RE23139p1 (CG32920) in Drosophila melanogaster

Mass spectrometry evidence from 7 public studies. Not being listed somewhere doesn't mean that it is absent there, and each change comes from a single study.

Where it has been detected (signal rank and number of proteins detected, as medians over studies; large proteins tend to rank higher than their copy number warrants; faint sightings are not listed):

- larva	#1000 of 5100 (2 studies, 750 to 1300)
- testis	#1400 of 5700 (1 study)
- prepupa	#2200 of 6900 (1 study)
- head	#3400 of 5500 (2 studies, 2200 to 4600)

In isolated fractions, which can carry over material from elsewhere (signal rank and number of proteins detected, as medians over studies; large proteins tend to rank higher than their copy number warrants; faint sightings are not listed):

- L2-4 cells, soluble nuclear extract	#740 of 3800 (1 study)
- L2-4 cells, cytoplasm	#760 of 3300 (1 study)
- L2-4 cells, chromatin	#830 of 3400 (1 study)
- L2-4 cells, membranes	#920 of 3900 (1 study)
- Kc167 cells, nucleus	#1000 of 3600 (1 study)